# ALBA3 – Endonuclease ALBA3, Plasmodium falciparum

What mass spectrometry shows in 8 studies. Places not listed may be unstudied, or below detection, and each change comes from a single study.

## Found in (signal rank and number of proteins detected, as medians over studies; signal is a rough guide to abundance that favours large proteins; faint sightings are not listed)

• asexual blood stage (Plasmodium falciparum with Homo sapiens)  no. 42 of 5900 (1 study)
• ookinetes  no. 27 of 1400 (1 study)
• cultured cells  no. 57 of 3500 (3 studies, 37 to 120)
• gametocytes  no. 90 of 3300 (2 studies, 13 to 170)
• stage V gametocytes  no. 320 of 2300 (1 study)

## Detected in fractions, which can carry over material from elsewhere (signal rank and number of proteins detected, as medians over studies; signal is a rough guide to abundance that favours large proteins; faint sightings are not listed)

• gametocytes, 25-35% sucrose fraction  no. 140 of 1600 (1 study)
• gametocytes, 45-60% sucrose fraction  no. 160 of 1700 (1 study)
• gametocytes, 35-45% sucrose fraction  no. 180 of 1700 (1 study)

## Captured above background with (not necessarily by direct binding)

• Md1-TurboID with biotin vs untagged wild type [streptavidin pull-downs from Plasmodium falciparum NF54 gametocytes]: quantified only in Md1-TurboID +biotin (n=3)